**Vacuolar protein sorting-associated protein 62 (VPS62) in Saccharomyces cerevisiae**

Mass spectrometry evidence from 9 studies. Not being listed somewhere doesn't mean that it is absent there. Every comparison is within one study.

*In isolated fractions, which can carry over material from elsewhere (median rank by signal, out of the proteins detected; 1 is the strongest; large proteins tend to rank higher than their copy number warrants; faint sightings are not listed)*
- cultured cells, vacuolar membrane; #140 of 2600 (1 study)
- cultured cells, vacuoles; #280 of 1600 (2 studies, 270 to 300)

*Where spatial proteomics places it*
- vacuole; yeast cells

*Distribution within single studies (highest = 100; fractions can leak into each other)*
- fractions of cultured cells: ER membranes, Rtn1 immunoisolation 100, carbonate-washed membranes 74, crude membranes 31, whole 13
- fractions of cultured cells: 6,000 g pellet 100, 3,000 g pellet 41, 12,000 g pellet 33, 1,000 g pellet 25, down to 24,000 g pellet 10

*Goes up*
- tunicamycin (4 h) vs untreated, in wild-type Saccharomyces cerevisiae cells grown in SCD medium: 2× (n=4)
- 2 ug/ml tunicamycin (3 h) vs untreated, in whole-cell homogenate of Saccharomyces cerevisiae (strain SSY122) cells grown in SCD medium: quantified only in tunicamycin (n=3)

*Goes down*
- 37 °C vs 23 °C in wild type, in mitochondria isolated from Saccharomyces cerevisiae YPH499 cells: 2.1× (n=4)

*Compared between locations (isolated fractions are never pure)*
- Elo3-isolated ER membranes vs whole cell lysate, in Saccharomyces cerevisiae cells expressing Elo3 bait grown in SCD complete medium: 14× higher (n=3)
- Rtn1-isolated ER membranes vs whole cell lysate, in Saccharomyces cerevisiae cells expressing Rtn1 bait grown in SCD complete medium: 8.7× higher (n=3)